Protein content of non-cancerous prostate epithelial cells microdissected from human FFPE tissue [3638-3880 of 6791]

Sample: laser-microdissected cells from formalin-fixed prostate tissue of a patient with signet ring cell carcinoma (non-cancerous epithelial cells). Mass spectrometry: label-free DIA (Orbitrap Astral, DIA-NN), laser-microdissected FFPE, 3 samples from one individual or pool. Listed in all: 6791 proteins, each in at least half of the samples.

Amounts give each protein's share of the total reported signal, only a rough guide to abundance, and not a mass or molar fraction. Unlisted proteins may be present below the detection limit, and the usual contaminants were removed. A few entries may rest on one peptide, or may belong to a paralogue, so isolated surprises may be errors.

  Probable ATP-dependent RNA helicase DDX47 (DDX47); 27 ppm
  Sorbin and SH3 domain-containing protein 1 (SORBS1); 27 ppm
  Nuclear factor NF-kappa-B p100 subunit (NFKB2); 27 ppm
  Sideroflexin-4 (SFXN4); 27 ppm
  Probable cytosolic iron-sulfur protein assembly protein CIAO1 (CIAO1); 27 ppm
  Zinc finger matrin-type protein 2 (ZMAT2); 27 ppm
  Interferon regulatory factor 2-binding protein 2 (IRF2BP2); 27 ppm
  Disintegrin and metalloproteinase domain-containing protein 9 (ADAM9); 27 ppm
  LysM and putative peptidoglycan-binding domain-containing protein 2 (LYSMD2); 27 ppm
  m-AAA protease-interacting protein 1, mitochondrial (MAIP1); 27 ppm
  Phytanoyl-CoA dioxygenase domain-containing protein 1 (PHYHD1); 27 ppm
  BCL2/adenovirus E1B 19 kDa protein-interacting protein 2 (BNIP2); 27 ppm, detected in 2 of 3
  WD repeat-containing protein 44 (WDR44); 27 ppm
  Small ribosomal subunit protein uS11m (MRPS11); 27 ppm
  Cytosolic iron-sulfur assembly component 2B (CIAO2B); 27 ppm
  TATA element modulatory factor (TMF1); 27 ppm
  Arrestin domain-containing protein 1 (ARRDC1); 27 ppm
  Dehydrogenase/reductase SDR family member 7B (DHRS7B); 27 ppm
  U3 small nucleolar RNA-interacting protein 2 (RRP9); 27 ppm
  Zinc finger protein 148 (ZNF148); 27 ppm
  Phosphoinositide 3-kinase regulatory subunit 4 (PIK3R4); 27 ppm
  Selenoprotein S (SELENOS); 27 ppm
  Ras-related protein Rab-3B (RAB3B); 27 ppm
  Vacuolar protein sorting-associated protein 37C (VPS37C); 27 ppm
  Ribosome-releasing factor 2, mitochondrial (GFM2); 27 ppm
  L-2-hydroxyglutarate dehydrogenase, mitochondrial (L2HGDH); 27 ppm
  HLA class II histocompatibility antigen gamma chain (CD74); 27 ppm
  tRNA (guanine(6)-N(2))-methyltransferase THUMP3 (THUMPD3); 27 ppm
  Jupiter microtubule associated homolog 1 (JPT1); 27 ppm
  IQ motif and SEC7 domain-containing protein 1 (IQSEC1); 27 ppm
  Oxysterol-binding protein-related protein 8 (OSBPL8); 27 ppm
  Hsp70-binding protein 1 (HSPBP1); 27 ppm
  Polyribonucleotide 5'-hydroxyl-kinase Clp1 (CLP1); 27 ppm
  Membrane progestin receptor beta (PAQR8); 27 ppm, detected in 2 of 3
  Zinc finger CCCH domain-containing protein 14 (ZC3H14); 27 ppm
  U4/U6 small nuclear ribonucleoprotein Prp4 (PRPF4); 27 ppm
  Zinc finger and SCAN domain-containing protein 18 (ZSCAN18); 27 ppm
  Growth hormone-regulated TBC protein 1 (GRTP1); 27 ppm
  VPS35 endosomal protein-sorting factor-like (VPS35L); 27 ppm
  Calcium-dependent secretion activator 1 (CADPS); 27 ppm
  Tenascin-X (TNXB); 27 ppm
  Mitogen-activated protein kinase 9 (MAPK9); 27 ppm
  Cytosolic iron-sulfur assembly component 2A (CIAO2A); 27 ppm
  Angiomotin (AMOT); 27 ppm
  DNA mismatch repair protein Msh6 (MSH6); 27 ppm
  Casein kinase I isoform delta (CSNK1D); 27 ppm
  THO complex subunit 1 (THOC1); 27 ppm
  Calmodulin-regulated spectrin-associated protein 3 (CAMSAP3); 27 ppm
  5-cytosine rRNA methyltransferase NSUN4 (NSUN4); 27 ppm
  Leucine-rich repeat and IQ domain-containing protein 3 (LRRIQ3); 27 ppm
  Synaptotagmin-7 (SYT7); 27 ppm
  ATP-binding cassette sub-family D member 1 (ABCD1); 27 ppm
  Vesicle transport protein SFT2C (SFT2D3); 27 ppm
  Trimethyllysine dioxygenase, mitochondrial (TMLHE); 27 ppm, detected in 2 of 3
  Mortality factor 4-like protein 2 (MORF4L2); 27 ppm
  Methionine-R-sulfoxide reductase B2, mitochondrial (MSRB2); 27 ppm
  Iron-sulfur cluster assembly enzyme ISCU (ISCU); 27 ppm
  Probable ATP-dependent RNA helicase DDX41 (DDX41); 27 ppm
  Nucleolar complex protein 2 homolog (NOC2L); 27 ppm
  Nuclear RNA export factor 1 (NXF1); 27 ppm
  High mobility group protein B3 (HMGB3); 27 ppm
  DNA-directed RNA polymerase III subunit RPC5 (POLR3E); 27 ppm
  Serine palmitoyltransferase 2 (SPTLC2); 27 ppm
  Nuclear receptor subfamily 2 group F member 6 (NR2F6); 27 ppm
  Elongator complex protein 2 (ELP2); 27 ppm
  Protein-tyrosine kinase 2-beta (PTK2B); 27 ppm
  Lysine-specific demethylase 9 (RSBN1); 27 ppm
  Phosphatidylserine synthase 2 (PTDSS2); 27 ppm
  RNA-binding protein FXR2 (FXR2); 27 ppm
  Mitochondrial import receptor subunit TOM6 homolog (TOMM6); 27 ppm
  [F-actin]-monooxygenase MICAL3 (MICAL3); 27 ppm
  Rab-like protein 3 (RABL3); 27 ppm
  Spermatogenesis-associated protein 20 (SPATA20); 27 ppm
  BAG family molecular chaperone regulator 5 (BAG5); 26 ppm
  ATP-binding cassette sub-family F member 2 (ABCF2); 26 ppm
  Serine/threonine-protein phosphatase 1 regulatory subunit 10 (PPP1R10); 26 ppm
  Serine/threonine-protein kinase WNK1 (WNK1); 26 ppm
  Ethanolaminephosphotransferase 1 (SELENOI); 26 ppm
  Rab GTPase-activating protein 1 (RABGAP1); 26 ppm
  Inactive ubiquitin thioesterase OTULINL (OTULINL); 26 ppm
  Transducin-like enhancer protein 3 (TLE3); 26 ppm
  HBS1-like protein (HBS1L); 26 ppm
  Guanine nucleotide-binding protein G(z) subunit alpha (GNAZ); 26 ppm, detected in 2 of 3
  Nitric oxide synthase-interacting protein (NOSIP); 26 ppm
  PDZ and LIM domain protein 3 (PDLIM3); 26 ppm
  Glutaredoxin-related protein 5, mitochondrial (GLRX5); 26 ppm
  UDP-galactose translocator (SLC35A2); 26 ppm
  Protoporphyrinogen oxidase (PPOX); 26 ppm
  Kin of IRRE-like protein 3 (KIRREL3); 26 ppm, detected in 2 of 3
  Ribosome quality control complex subunit TCF25 (TCF25); 26 ppm
  ATP-dependent RNA helicase SUPV3L1, mitochondrial (SUPV3L1); 26 ppm
  REST corepressor 1 (RCOR1); 26 ppm
  Band 3 anion transport protein (SLC4A1); 26 ppm, detected in 2 of 3
  Glucose 1,6-bisphosphate synthase (PGM2L1); 26 ppm
  All-trans retinoic acid-induced differentiation factor (ATRAID); 26 ppm
  Glutamyl-tRNA(Gln) amidotransferase subunit B, mitochondrial (GATB); 26 ppm
  Protein HGH1 homolog (HGH1); 26 ppm
  TBC1 domain family member 8B (TBC1D8B); 26 ppm
  Dachshund homolog 1 (DACH1); 26 ppm
  5'-nucleotidase (NT5E); 26 ppm
  Cholinephosphotransferase 1 (CHPT1); 26 ppm
  S1 RNA-binding domain-containing protein 1 (SRBD1); 26 ppm
  SWI/SNF-related matrix-associated actin-dependent regulator of chromatin subfamily A member 4 (SMARCA4); 26 ppm
  Etoposide-induced protein 2.4 homolog (EI24); 26 ppm
  Signal transducing adapter molecule 2 (STAM2); 26 ppm
  Quinone oxidoreductase-like protein 1 (CRYZL1); 26 ppm
  Collagen alpha-1(VIII) chain (COL8A1); 26 ppm, detected in 2 of 3
  Small ribosomal subunit protein uS5m (MRPS5); 26 ppm
  Plasma membrane ascorbate-dependent reductase CYBRD1 (CYBRD1); 26 ppm
  RNA N(6)-adenosine-methyltransferase METTL16 (METTL16); 26 ppm
  Transmembrane protein 14C (TMEM14C); 26 ppm
  Protein argonaute-2 (AGO2); 26 ppm
  Beta-1,3-galactosyltransferase 6 (B3GALT6); 26 ppm
  Polyglutamine-binding protein 1 (PQBP1); 26 ppm
  Signal transducer and activator of transcription 2 (STAT2); 26 ppm
  Aftiphilin (AFTPH); 26 ppm
  Ephrin type-B receptor 3 (EPHB3); 26 ppm
  Selenoprotein M (SELENOM); 26 ppm
  Echinoderm microtubule-associated protein-like 3 (EML3); 26 ppm
  Cathepsin S (CTSS); 26 ppm
  Plasma membrane calcium-transporting ATPase 1 (ATP2B1); 26 ppm
  Protein IMPACT (IMPACT); 26 ppm
  Phosphatidylinositol 4-phosphate 3-kinase C2 domain-containing subunit alpha (PIK3C2A); 26 ppm
  RWD domain-containing protein 1 (RWDD1); 26 ppm
  Vesicle-trafficking protein SEC22a (SEC22A); 26 ppm
  Transcriptional repressor p66-beta (GATAD2B); 26 ppm
  B box and SPRY domain-containing protein (BSPRY); 26 ppm
  Optic atrophy 3 protein (OPA3); 26 ppm
  Polycomb group RING finger protein 2 (PCGF2); 26 ppm
  Large ribosomal subunit protein bL27m (MRPL27); 26 ppm
  Large subunit GTPase 1 homolog (LSG1); 26 ppm
  Mucin-like protein 1 (MUCL1); 26 ppm
  Protein TEX261 (TEX261); 26 ppm
  Islet cell autoantigen 1 (ICA1); 26 ppm
  Gamma-tubulin complex component 3 (TUBGCP3); 26 ppm
  Pyruvate dehydrogenase phosphatase regulatory subunit, mitochondrial (PDPR); 26 ppm
  DNA polymerase beta (POLB); 26 ppm
  Cytosolic iron-sulfur assembly component 3 (CIAO3); 26 ppm
  CCA tRNA nucleotidyltransferase 1, mitochondrial (TRNT1); 26 ppm
  E3 ubiquitin-protein ligase ZNRF2 (ZNRF2); 26 ppm
  NEDD8 ultimate buster 1 (NUB1); 26 ppm
  Small ribosomal subunit protein mS25 (MRPS25); 26 ppm
  Phospholipid phosphatase 1 (PLPP1); 26 ppm, detected in 2 of 3
  High mobility group nucleosome-binding domain-containing protein 4 (HMGN4); 26 ppm
  Reticulon-2 (RTN2); 26 ppm
  TSC22 domain family protein 4 (TSC22D4); 26 ppm
  Golgin subfamily A member 7 (GOLGA7); 26 ppm
  Interferon regulatory factor 2-binding protein 1 (IRF2BP1); 26 ppm
  Serpin B5 (SERPINB5); 25 ppm
  Adaptin ear-binding coat-associated protein 1 (NECAP1); 25 ppm
  FAD-dependent oxidoreductase domain-containing protein 1 (FOXRED1); 25 ppm
  Peroxisomal membrane protein 11C (PEX11G); 25 ppm
  Rho guanine nucleotide exchange factor 40 (ARHGEF40); 25 ppm
  FAST kinase domain-containing protein 4 (TBRG4); 25 ppm
  Cytochrome c oxidase subunit 1 (MT-CO1); 25 ppm
  Guided entry of tail-anchored proteins factor 1 (GET1); 25 ppm
  Serine/threonine-protein kinase 3 (STK3); 25 ppm
  1-phosphatidylinositol 4,5-bisphosphate phosphodiesterase beta-3 (PLCB3); 25 ppm
  ER lumen protein-retaining receptor 1 (KDELR1); 25 ppm
  Follistatin-related protein 1 (FSTL1); 25 ppm
  High mobility group protein 20A (HMG20A); 25 ppm
  Pre-mRNA-splicing factor CWC22 homolog (CWC22); 25 ppm
  Protein S100-A9 (S100A9); 25 ppm
  Syntaxin-18 (STX18); 25 ppm
  TBC1 domain family member 8 (TBC1D8); 25 ppm
  Anoctamin-6 (ANO6); 25 ppm
  2'-5'-oligoadenylate synthase 2 (OAS2); 25 ppm
  Biotinidase (BTD); 25 ppm
  Ras-related protein Rab-4B (RAB4B); 25 ppm
  Ras-related protein R-Ras2 (RRAS2); 25 ppm
  TRPM8 channel-associated factor 2 (TCAF2); 25 ppm
  Phosphatidylinositol 4-kinase type 2-beta (PI4K2B); 25 ppm
  LanC-like protein 2 (LANCL2); 25 ppm
  FERM domain-containing protein 3 (FRMD3); 25 ppm
  1-phosphatidylinositol 4,5-bisphosphate phosphodiesterase beta-1 (PLCB1); 25 ppm
  CLIP-associating protein 2 (CLASP2); 25 ppm
  Nibrin (NBN); 25 ppm
  Disks large-associated protein 4 (DLGAP4); 25 ppm
  WASH complex subunit 5 (WASHC5); 25 ppm
  Non-receptor tyrosine-protein kinase TYK2 (TYK2); 25 ppm
  Serine/threonine-protein kinase WNK2 (WNK2); 25 ppm
  Integrin alpha-1 (ITGA1); 25 ppm, detected in 2 of 3
  Arylsulfatase G (ARSG); 25 ppm, detected in 2 of 3
  5'-deoxynucleotidase HDDC2 (HDDC2); 25 ppm
  Caveolae-associated protein 3 (CAVIN3); 25 ppm
  N-alpha-acetyltransferase 25, NatB auxiliary subunit (NAA25); 25 ppm
  Deoxyribose-phosphate aldolase (DERA); 25 ppm
  TBC1 domain family member 1 (TBC1D1); 25 ppm
  Ubiquitin carboxyl-terminal hydrolase 43 (USP43); 25 ppm
  Protein kinase C and casein kinase substrate in neurons protein 3 (PACSIN3); 25 ppm
  Cyclin-dependent kinase 13 (CDK13); 25 ppm
  Pseudouridylate synthase TRUB1 (TRUB1); 25 ppm
  Cyclin-dependent kinase 5 (CDK5); 25 ppm
  Serine/threonine-protein phosphatase 2A 56 kDa regulatory subunit epsilon isoform (PPP2R5E); 25 ppm
  Pirin (PIR); 25 ppm
  Glutamate-rich WD repeat-containing protein 1 (GRWD1); 25 ppm
  Phosphatidylserine synthase 1 (PTDSS1); 25 ppm
  Ras-related protein Rab-6B (RAB6B); 25 ppm
  Insulin-like growth factor 2 mRNA-binding protein 3 (IGF2BP3); 25 ppm
  Ribonuclease H2 subunit A (RNASEH2A); 25 ppm
  ATP-dependent RNA helicase DDX24 (DDX24); 25 ppm
  Decreased expression in renal and prostate cancer protein (DERPC); 25 ppm
  SUN domain-containing ossification factor (SUCO); 25 ppm
  Latent-transforming growth factor beta-binding protein 1 (LTBP1); 25 ppm
  Bromodomain-containing protein 4 (BRD4); 25 ppm
  Pterin-4-alpha-carbinolamine dehydratase 2 (PCBD2); 25 ppm
  Transmembrane protein 209 (TMEM209); 25 ppm
  Lipid scramblase CLPTM1L (CLPTM1L); 25 ppm
  Protein cholesin (CHLSN); 25 ppm
  Ubiquitin-protein ligase E3C (UBE3C); 25 ppm
  Nicotinamide/nicotinic acid mononucleotide adenylyltransferase 1 (NMNAT1); 25 ppm
  Sialin (SLC17A5); 25 ppm
  Exosome complex component RRP42 (EXOSC7); 25 ppm
  Beta-1,4-galactosyltransferase 4 (B4GALT4); 25 ppm
  Serine/threonine-protein kinase TBK1 (TBK1); 25 ppm
  SH2/SH3 adapter protein NCK1 (NCK1); 25 ppm
  NF-kappa-B-repressing factor (NKRF); 25 ppm
  Eukaryotic translation initiation factor 4 gamma 3 (EIF4G3); 25 ppm
  BLOC-1-related complex subunit 7 (BORCS7); 25 ppm
  (E3-independent) E2 ubiquitin-conjugating enzyme (UBE2O); 25 ppm
  E3 ubiquitin-protein ligase RNF31 (RNF31); 25 ppm
  mRNA (2'-O-methyladenosine-N(6)-)-methyltransferase (PCIF1); 25 ppm
  Uncharacterized protein CXorf38 (CXorf38); 25 ppm
  Gem-associated protein 5 (GEMIN5); 25 ppm
  Immunoglobulin lambda-like polypeptide 5 (IGLL5); 25 ppm
  Serine/threonine-protein phosphatase 2A 55 kDa regulatory subunit B delta isoform (PPP2R2D); 25 ppm
  GPI-anchor transamidase (PIGK); 25 ppm
  Cell growth regulator with EF hand domain protein 1 (CGREF1); 25 ppm
  Peroxisomal membrane protein 11B (PEX11B); 25 ppm
  Solute carrier family 12 member 9 (SLC12A9); 25 ppm
  GTPase NRas (NRAS); 25 ppm
  Mitofusin-1 (MFN1); 25 ppm
  KH domain-containing RNA-binding protein QKI (QKI); 25 ppm
  Multiple inositol polyphosphate phosphatase 1 (MINPP1); 25 ppm
  E3 ubiquitin-protein ligase DTX3L (DTX3L); 25 ppm
  THAP domain-containing protein 11 (THAP11); 25 ppm
  Inner nuclear membrane protein Man1 (LEMD3); 25 ppm
  Secretory carrier-associated membrane protein 4 (SCAMP4); 25 ppm
  Glycosaminoglycan xylosylkinase (FAM20B); 24 ppm
  18S rRNA (guanine-N(7))-methyltransferase (BUD23); 24 ppm
  Leucine-rich repeat-containing protein 1 (LRRC1); 24 ppm
  Integrator complex subunit 2 (INTS2); 24 ppm
  Sideroflexin-5 (SFXN5); 24 ppm